== Heat shock protein 83 (412150) in Apis mellifera [A0A7M7R608] ==

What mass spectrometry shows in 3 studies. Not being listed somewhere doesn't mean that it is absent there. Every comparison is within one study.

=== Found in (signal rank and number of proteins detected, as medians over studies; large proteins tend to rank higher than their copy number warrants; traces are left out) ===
- sperm	#100 of 3400 (1 study)
- venom	#51 of 450 (1 study)
- whole body	#270 of 1700 (1 study)